== Rattus norvegicus Vezatin (Vezt) [Q5XI52] ==

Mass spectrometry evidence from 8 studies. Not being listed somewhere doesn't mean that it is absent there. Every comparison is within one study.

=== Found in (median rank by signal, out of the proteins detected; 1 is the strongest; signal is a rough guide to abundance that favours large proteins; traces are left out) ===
testis | rank 1800 of 2800 (1 study)
INS-1 832/13 cells | rank 2200 of 3200 (1 study)
INS-1E cells | rank 4100 of 10000 (1 study)
cortical neurons | rank 3200 of 4700 (1 study)
NR8383 cells | rank 3800 of 6000 (1 study)
frontal cortex | rank 4200 of 6700 (1 study)
cultured neuronal cells | rank 4100 of 6300 (1 study)

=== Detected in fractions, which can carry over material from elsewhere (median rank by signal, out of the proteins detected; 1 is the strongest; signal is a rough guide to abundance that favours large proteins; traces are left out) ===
L6 myoblasts, membranes | rank 1800 of 6200 (1 study)
INS-1E cells, membranes | rank 2300 of 9300 (1 study)

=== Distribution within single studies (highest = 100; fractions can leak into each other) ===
fractions of INS-1E cells: membranes 100, whole 43, nucleus 36

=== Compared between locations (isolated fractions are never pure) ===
Rattus norvegicus INS-1E cells; membrane fraction vs total lysate: 1.9-fold higher (n=3)